bplC Lipopolysaccharide biosynthesis protein, Bordetella pertussis

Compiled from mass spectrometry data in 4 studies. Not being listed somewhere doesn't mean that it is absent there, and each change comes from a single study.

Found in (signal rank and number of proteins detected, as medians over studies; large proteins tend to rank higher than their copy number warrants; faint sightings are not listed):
cultured cells  no. 630 of 1500 (4 studies, 560 to 960)

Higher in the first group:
Bordetella pertussis Tohama I cultured in Steiner-Scholte medium; hfq deletion vs wild type, both in iron-replete medium: 1.6x (n=4)
Bordetella pertussis Tohama I cultured in Steiner-Scholte medium; hfq deletion vs wild type, both in iron-depleted medium: 2.6x (n=4)
Bordetella pertussis Tohama I cells grown in Stainer-Scholte medium; 50 mM MgSO4 modulating conditions vs non-modulating conditions, in wild type: 2.2x (n=5)

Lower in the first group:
Bordetella pertussis Tohama I cultured in Steiner-Scholte medium; iron-depleted vs iron-replete medium, wild type: 2.7x (n=4)
Bordetella pertussis Tohama I cultured in Steiner-Scholte medium; iron-depleted vs iron-replete medium, hfq mutant: 1.9x (n=4)